== Whole-cell proteome of the human serous borderline ovarian tumour cell line VOA6406 [1-296 of 7718] ==

VOA6406 is a cell line established from a human serous borderline ovarian tumour, a non-invasive epithelial neoplasm that can recur as invasive low-grade serous carcinoma. Cultured cells were harvested, lysed whole and digested, and the peptides were measured by label-free data-independent mass spectrometry. The line serves as an in vitro model of the borderline tumour epithelium.

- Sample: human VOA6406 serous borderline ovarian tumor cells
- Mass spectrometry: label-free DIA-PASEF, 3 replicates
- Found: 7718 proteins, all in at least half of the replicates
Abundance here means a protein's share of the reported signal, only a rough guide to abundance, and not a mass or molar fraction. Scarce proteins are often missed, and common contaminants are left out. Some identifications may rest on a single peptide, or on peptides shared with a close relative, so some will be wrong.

Histone H2B type 2-F (H2BC18): 1.2%; Pyruvate kinase PKM (PKM): 1.1%; Vimentin (VIM): 0.77%; Actin, cytoplasmic 2 (ACTG1): 0.74%; Heat shock protein HSP 90-alpha (HSP90AA1): 0.67%; Large ribosomal subunit protein uL2 (RPL8): 0.59%; Keratin, type II cytoskeletal 8 (KRT8): 0.55%; Histone H4 (H4C1): 0.54%; Annexin A2 (ANXA2): 0.53%; Heat shock cognate 71 kDa protein (HSPA8): 0.53%; Elongation factor 1-alpha 1 (EEF1A1): 0.5%; Histone H1.5 (H1-5): 0.47%; Tubulin beta chain (TUBB): 0.44%; Keratin, type I cytoskeletal 18 (KRT18): 0.43%; Histone H2B type 1-J (H2BC11): 0.42%; Ubiquitin-ribosomal protein eS31 fusion protein (RPS27A): 0.4%; Heterogeneous nuclear ribonucleoproteins A2/B1 (HNRNPA2B1): 0.4%; Keratin, type I cytoskeletal 19 (KRT19): 0.4%; Endoplasmic reticulum chaperone BiP (HSPA5): 0.39%; Elongation factor 2 (EEF2): 0.39%; Histone H2AX (H2AX): 0.37%.
Tropomyosin alpha-3 chain (TPM3): 0.37%; Histone H1.2 (H1-2): 0.35%; Nucleoside diphosphate kinase A (NME1): 0.33%; Protein S100-A6 (S100A6): 0.33%; Profilin-1 (PFN1): 0.33%; Protein S100-A10 (S100A10): 0.32%; Large ribosomal subunit protein uL23 (RPL23A): 0.32%; Tubulin beta-4B chain (TUBB4B): 0.29%; Neuroblast differentiation-associated protein AHNAK (AHNAK): 0.29%; Alpha-enolase (ENO1): 0.29%; L-lactate dehydrogenase A chain (LDHA): 0.28%; ATP synthase F(1) complex subunit beta, mitochondrial (ATP5F1B): 0.26%; Heat shock protein HSP 90-beta (HSP90AB1): 0.26%; Large ribosomal subunit protein uL16 (RPL10): 0.25%; Filamin-A (FLNA): 0.25%; Inorganic pyrophosphatase (PPA1): 0.24%; 10 kDa heat shock protein, mitochondrial (HSPE1): 0.24%; L-lactate dehydrogenase B chain (LDHB): 0.24%; Heterogeneous nuclear ribonucleoprotein A1 (HNRNPA1): 0.24%; Nucleophosmin (NPM1): 0.23%; Keratin, type II cytoskeletal 7 (KRT7): 0.23%.
Thioredoxin (TXN): 0.23%; Superoxide dismutase [Cu-Zn] (SOD1): 0.23%; Tubulin alpha-4A chain (TUBA4A): 0.22%; Histone H2A type 2-B (H2AC21): 0.22%; Small ribosomal subunit protein uS12 (RPS23): 0.22%; Protein-glutamine gamma-glutamyltransferase 2 (TGM2): 0.21%; Large ribosomal subunit protein eL19 (RPL19): 0.21%; Tubulin alpha-1C chain (TUBA1C): 0.21%; Chloride intracellular channel protein 1 (CLIC1): 0.21%; Phosphoglycerate kinase 1 (PGK1): 0.21%; High mobility group protein B1 (HMGB1): 0.21%; Large ribosomal subunit protein uL15 (RPL27A): 0.21%; Large ribosomal subunit protein uL29 (RPL35): 0.21%; Ubiquitin-like FUBI-ribosomal protein eS30 fusion protein (FAU): 0.21%; Peptidyl-prolyl cis-trans isomerase B (PPIB): 0.2%; Heterogeneous nuclear ribonucleoproteins C1/C2 (HNRNPC): 0.2%; Large ribosomal subunit protein eL15 (RPL15): 0.2%; Peroxiredoxin-1 (PRDX1): 0.2%; Alpha-actinin-4 (ACTN4): 0.19%; Plectin (PLEC): 0.19%; Small ribosomal subunit protein uS13 (RPS18): 0.19%.
Fructose-bisphosphate aldolase A (ALDOA): 0.18%; Protein disulfide-isomerase A3 (PDIA3): 0.18%; High mobility group protein HMG-I/HMG-Y (HMGA1): 0.18%; Serine/arginine-rich splicing factor 6 (SRSF6): 0.18%; Histone H3-7 (H3-7): 0.18%; Adenosylhomocysteinase (AHCY): 0.17%; Tubulin-like protein alpha-4B (TUBA4B): 0.17%; BRD4-interacting chromatin-remodeling complex-associated protein (BICRA): 0.17%; Heterogeneous nuclear ribonucleoprotein U (HNRNPU): 0.17%; LIM and SH3 domain protein 1 (LASP1): 0.17%; 60 kDa heat shock protein, mitochondrial (HSPD1): 0.17%; ADP/ATP translocase 2 (SLC25A5): 0.17%; Plastin-3 (PLS3): 0.17%; Small ribosomal subunit protein eS19 (RPS19): 0.16%; Small ribosomal subunit protein uS15 (RPS13): 0.16%; Peptidyl-prolyl cis-trans isomerase A (PPIA): 0.16%; Triosephosphate isomerase (TPI1): 0.16%; Protein S100-A11 (S100A11): 0.16%; Protein disulfide-isomerase (P4HB): 0.16%; Large ribosomal subunit protein eL31 (RPL31): 0.16%; Annexin A1 (ANXA1): 0.16%.
Heterogeneous nuclear ribonucleoprotein A0 (HNRNPA0): 0.16%; GTP-binding nuclear protein Ran (RAN): 0.15%; Glyceraldehyde-3-phosphate dehydrogenase (GAPDH): 0.15%; Tubulin beta-3 chain (TUBB3): 0.15%; Large ribosomal subunit protein eL6 (RPL6): 0.15%; Elongation factor 1-gamma (EEF1G): 0.15%; Large ribosomal subunit protein uL30 (RPL7): 0.14%; Small ribosomal subunit protein uS4 (RPS9): 0.14%; Cytochrome c oxidase subunit 2 (MT-CO2): 0.14%; Myosin light polypeptide 6 (MYL6): 0.14%; Small ribosomal subunit protein eS4, X isoform (RPS4X): 0.14%; Eukaryotic translation initiation factor 1 (EIF1): 0.14%; Splicing factor, proline- and glutamine-rich (SFPQ): 0.14%; Prelamin-A/C (LMNA): 0.14%; Small ribosomal subunit protein eS6 (RPS6): 0.14%; Core histone macro-H2A.1 (MACROH2A1): 0.14%; Stress-induced-phosphoprotein 1 (STIP1): 0.14%; Heterogeneous nuclear ribonucleoprotein A/B (HNRNPAB): 0.14%; Inosine-5'-monophosphate dehydrogenase 2 (IMPDH2): 0.14%; Endoplasmin (HSP90B1): 0.14%; PDZ and LIM domain protein 1 (PDLIM1): 0.13%.
Clusterin (CLU): 0.13%, seen in 2 of 3; Ezrin (EZR): 0.13%; Galectin-1 (LGALS1): 0.13%; Peroxiredoxin-6 (PRDX6): 0.13%; Filamin-B (FLNB): 0.13%; Large ribosomal subunit protein eL27 (RPL27): 0.13%; Large ribosomal subunit protein uL4 (RPL4): 0.13%; Stress-70 protein, mitochondrial (HSPA9): 0.13%; Rho GDP-dissociation inhibitor 2 (ARHGDIB): 0.12%; Eukaryotic initiation factor 4A-I (EIF4A1): 0.12%; 14-3-3 protein zeta/delta (YWHAZ): 0.12%; Putative small nuclear ribonucleoprotein G-like protein 15 (SNRPGP15/SNRPG): 0.12%; TATA-binding protein-associated factor 2N (TAF15): 0.12%; Elongation factor 1-delta (EEF1D): 0.12%; Large ribosomal subunit protein eL22 (RPL22): 0.12%; Probable ATP-dependent RNA helicase DDX17 (DDX17): 0.12%; Protein SET (SET): 0.12%; T-complex protein 1 subunit theta (CCT8): 0.12%; 14-3-3 protein gamma (YWHAG): 0.11%; Malate dehydrogenase, mitochondrial (MDH2): 0.11%; Glutathione S-transferase omega-1 (GSTO1): 0.11%.
Large ribosomal subunit protein eL18 (RPL18): 0.11%; Small ribosomal subunit protein uS3 (RPS3): 0.11%; Probable ATP-dependent RNA helicase DDX5 (DDX5): 0.11%; ATP-dependent RNA helicase A (DHX9): 0.11%; Small ribosomal subunit protein uS5 (RPS2): 0.11%; Fascin (FSCN1): 0.11%; Large ribosomal subunit protein uL22 (RPL17): 0.11%; Tropomyosin alpha-4 chain (TPM4): 0.11%; Large ribosomal subunit protein uL18 (RPL5): 0.11%; T-complex protein 1 subunit alpha (TCP1): 0.11%; T-complex protein 1 subunit gamma (CCT3): 0.1%; Malate dehydrogenase, cytoplasmic (MDH1): 0.1%; Lamina-associated polypeptide 2, isoform alpha (TMPO): 0.1%; 5'-nucleotidase (NT5E): 0.1%; WD repeat-containing protein 1 (WDR1): 0.1%; Sodium/potassium-transporting ATPase subunit beta-1 (ATP1B1): 0.1%; Transcription intermediary factor 1-beta (TRIM28): 0.1%; Histone deacetylase 1 (HDAC1): 0.099%; Ras GTPase-activating-like protein IQGAP1 (IQGAP1): 0.099%; Membrane-bound glycerophospholipid O-acyltransferase 1 (MBOAT1): 0.098%; Neutral alpha-glucosidase AB (GANAB): 0.098%.
Elongation factor 1-beta (EEF1B2): 0.098%; Src substrate cortactin (CTTN): 0.098%; Phosphatidylethanolamine-binding protein 1 (PEBP1): 0.097%; Quinone oxidoreductase (CRYZ): 0.097%; Poly(rC)-binding protein 2 (PCBP2): 0.096%; Heat shock protein beta-1 (HSPB1): 0.096%; Large ribosomal subunit protein eL28 (RPL28): 0.096%; Heat shock protein 105 kDa (HSPH1): 0.096%; Lysosome-associated membrane glycoprotein 2 (LAMP2): 0.095%; Solute carrier family 25 member 3 (SLC25A3): 0.095%; Retinaldehyde dehydrogenase 3 (ALDH1A3): 0.095%; Heterogeneous nuclear ribonucleoprotein M (HNRNPM): 0.094%; Non-selective voltage-gated ion channel VDAC2 (VDAC2): 0.094%; Interleukin enhancer-binding factor 2 (ILF2): 0.094%; Myosin-9 (MYH9): 0.094%; F-actin-capping protein subunit alpha-1 (CAPZA1): 0.094%; Large ribosomal subunit protein uL3 (RPL3): 0.093%; Calmodulin-1 (CALM1/CALM2/CALM3): 0.093%; Heterogeneous nuclear ribonucleoprotein L (HNRNPL): 0.093%; Large ribosomal subunit protein uL24 (RPL26): 0.093%; THO complex subunit 4 (ALYREF): 0.093%.
Cytochrome c oxidase subunit 5B, mitochondrial (COX5B): 0.092%; Myosin regulatory light polypeptide 9 (MYL9): 0.091%; Heterogeneous nuclear ribonucleoprotein Q (SYNCRIP): 0.091%; Dihydrolipoyllysine-residue succinyltransferase component of 2-oxoglutarate dehydrogenase complex, mitochondrial (DLST): 0.091%; Splicing factor U2AF 65 kDa subunit (U2AF2): 0.09%; Small ribosomal subunit protein eS26 (RPS26): 0.089%; Serpin H1 (SERPINH1): 0.089%; Polyadenylate-binding protein 1 (PABPC1): 0.089%; Myosin regulatory light chain 12B (MYL12B/MYL12A): 0.089%; Proteasome activator complex subunit 1 (PSME1): 0.088%; Leucine-rich repeat-containing protein 59 (LRRC59): 0.088%; Large ribosomal subunit protein uL11 (RPL12): 0.088%; Elongation factor Tu, mitochondrial (TUFM): 0.088%; Large ribosomal subunit protein P2 (RPLP2): 0.087%; Catenin alpha-1 (CTNNA1): 0.087%; Large ribosomal subunit protein uL1 (RPL10A): 0.086%; Serine/arginine-rich splicing factor 7 (SRSF7): 0.086%; Eukaryotic translation initiation factor 3 subunit C (EIF3C): 0.085%; T-complex protein 1 subunit delta (CCT4): 0.085%; Putative heat shock protein HSP 90-beta 2 (HSP90AB2P): 0.085%; Immortalization up-regulated protein (IMUP): 0.084%.
Non-selective voltage-gated ion channel VDAC1 (VDAC1): 0.084%; 26S proteasome non-ATPase regulatory subunit 11 (PSMD11): 0.083%; Barrier-to-autointegration factor (BANF1): 0.083%; ATP-dependent 6-phosphofructokinase, platelet type (PFKP): 0.083%; Nucleolin (NCL): 0.083%; Spliceosome RNA helicase DDX39B (DDX39B): 0.082%; Coatomer subunit beta' (COPB2): 0.082%; Small ribosomal subunit protein uS10 (RPS20): 0.081%; Ribosomal protein eL42-like (RPL36AL): 0.081%; Stathmin (STMN1): 0.08%; Heterogeneous nuclear ribonucleoprotein H (HNRNPH1): 0.08%; Microtubule-associated protein 4 (MAP4): 0.079%; Complement component 1 Q subcomponent-binding protein, mitochondrial (C1QBP): 0.079%; CD44 antigen (CD44): 0.079%; Spectrin beta chain, non-erythrocytic 1 (SPTBN1): 0.078%; Clathrin heavy chain 1 (CLTC): 0.078%; ATP synthase F(1) complex subunit alpha, mitochondrial (ATP5F1A): 0.078%; Eukaryotic translation initiation factor 4 gamma 1 (EIF4G1): 0.078%; Cytochrome c oxidase copper chaperone (COX17): 0.077%; Cytochrome c oxidase subunit 4 isoform 1, mitochondrial (COX4I1): 0.077%; Microtubule-associated protein RP/EB family member 1 (MAPRE1): 0.077%.
X-ray repair cross-complementing protein 5 (XRCC5): 0.077%; Septin-9 (SEPTIN9): 0.076%; Voltage-gated monoatomic cation channel TMEM109 (TMEM109): 0.076%; Nucleosome assembly protein 1-like 4 (NAP1L4): 0.076%; Isocitrate dehydrogenase [NADP], mitochondrial (IDH2): 0.076%; Threonine--tRNA ligase 1, cytoplasmic (TARS1): 0.075%; Protein disulfide-isomerase A4 (PDIA4): 0.075%; Tropomyosin alpha-1 chain (TPM1): 0.075%; Sodium/potassium-transporting ATPase subunit alpha-1 (ATP1A1): 0.075%; Glutaminase kidney isoform, mitochondrial (GLS): 0.074%; Small COPII coat GTPase SAR1A (SAR1A): 0.074%; Heterogeneous nuclear ribonucleoprotein K (HNRNPK): 0.074%; Dolichyl-diphosphooligosaccharide--protein glycosyltransferase 48 kDa subunit (DDOST): 0.073%; Protein DEK (DEK): 0.073%; Integrin alpha-3 (ITGA3): 0.073%; Coatomer subunit alpha (COPA): 0.073%; Small ribosomal subunit protein uS8 (RPS15A): 0.073%; Annexin A5 (ANXA5): 0.073%; Prosaposin (PSAP): 0.073%; Acidic leucine-rich nuclear phosphoprotein 32 family member A (ANP32A): 0.072%; Small ribosomal subunit protein uS7 (RPS5): 0.072%.
Histone-lysine N-methyltransferase 2D (KMT2D): 0.072%; Clathrin light chain A (CLTA): 0.072%; Stomatin-like protein 2, mitochondrial (STOML2): 0.072%; Calreticulin (CALR): 0.072%; Adenosine 5'-monophosphoramidase HINT1 (HINT1): 0.072%; RuvB-like 2 (RUVBL2): 0.072%; Transmembrane emp24 domain-containing protein 10 (TMED10): 0.072%; Guanine nucleotide-binding protein G(I)/G(S)/G(T) subunit beta-2 (GNB2): 0.071%; Coatomer subunit gamma-1 (COPG1): 0.071%; Low molecular weight phosphotyrosine protein phosphatase (ACP1): 0.071%; Matrin-3 (MATR3): 0.071%; BUB3-interacting and GLEBS motif-containing protein ZNF207 (ZNF207): 0.071%; RNA 2'-O-methyltransferase FBLL1 (FBLL1): 0.07%; Ubiquitin-conjugating enzyme E2 variant 1 (UBE2V1): 0.07%; Non-POU domain-containing octamer-binding protein (NONO): 0.07%; Cathepsin B (CTSB): 0.07%; RNA-binding motif protein, X chromosome (RBMX): 0.07%; Serine hydroxymethyltransferase, mitochondrial (SHMT2): 0.07%; Nucleolar RNA helicase 2 (DDX21): 0.069%; Small ribosomal subunit protein eS8 (RPS8): 0.069%; Rab GDP dissociation inhibitor beta (GDI2): 0.069%.
Transgelin-2 (TAGLN2): 0.068%; Beta-actin-like protein 2 (ACTBL2): 0.068%; 26S proteasome regulatory subunit 4 (PSMC1): 0.068%; Probable ATP-dependent RNA helicase DDX6 (DDX6): 0.067%; Pre-mRNA-splicing factor SPF27 (BCAS2): 0.067%; Dolichyl-diphosphooligosaccharide--protein glycosyltransferase subunit 1 (RPN1): 0.066%; X-ray repair cross-complementing protein 6 (XRCC6): 0.066%; Spectrin alpha chain, non-erythrocytic 1 (SPTAN1): 0.066%; Ras-related protein Rab-35 (RAB35): 0.066%; Prohibitin 1 (PHB1): 0.066%; Glucose-6-phosphate isomerase (GPI): 0.066%; Leucine-rich PPR motif-containing protein, mitochondrial (LRPPRC): 0.066%; Integrin beta-1 (ITGB1): 0.066%; Vinculin (VCL): 0.066%; Fumarate hydratase, mitochondrial (FH): 0.065%; Interleukin enhancer-binding factor 3 (ILF3): 0.065%; Zyxin (ZYX): 0.065%; Nucleoside diphosphate kinase B (NME2): 0.065%; Apoptosis regulator BAX (BAX): 0.064%; Guanine nucleotide-binding protein subunit alpha-13 (GNA13): 0.064%; Large ribosomal subunit protein eL14 (RPL14): 0.064%.
Nuclear pore complex protein Nup93 (NUP93): 0.063%; Tumor protein D54 (TPD52L2): 0.063%; Annexin A11 (ANXA11): 0.063%; Platelet-activating factor acetylhydrolase IB subunit alpha1 (PAFAH1B3): 0.063%; Splicing factor 3B subunit 1 (SF3B1): 0.063%; KH domain-containing, RNA-binding, signal transduction-associated protein 1 (KHDRBS1): 0.063%; Proliferation-associated protein 2G4 (PA2G4): 0.062%; Heterogeneous nuclear ribonucleoprotein R (HNRNPR): 0.062%; Dihydropyrimidinase-related protein 3 (DPYSL3): 0.062%; Small ribosomal subunit protein uS2 (RPSA): 0.062%; Jupiter microtubule associated homolog 2 (JPT2): 0.062%; Small ribosomal subunit protein eS25 (RPS25): 0.061%; Peroxiredoxin-5, mitochondrial (PRDX5): 0.061%; Protein disulfide-isomerase A6 (PDIA6): 0.061%; Far upstream element-binding protein 2 (KHSRP): 0.061%; Endoplasmic reticulum resident protein 29 (ERP29): 0.061%; Galectin-3 (LGALS3): 0.061%; EH domain-containing protein 1 (EHD1): 0.061%; 26S proteasome non-ATPase regulatory subunit 7 (PSMD7): 0.061%; T-complex protein 1 subunit eta (CCT7): 0.061%; Nicotinamide phosphoribosyltransferase (NAMPT): 0.061%.
Poly(rC)-binding protein 1 (PCBP1): 0.061%; Macrophage migration inhibitory factor (MIF): 0.061%.

Keratins 8, 18 and 19 are among the more abundant proteins, but vimentin ranks above all of them, so the protein content is only partly epithelial-like; KRT7 is much lower. Glycolytic enzymes (PKM, ENO1, LDHA), chaperones, ribosomal proteins and histones make up much of the rest of the top, as expected for proliferating cells in culture.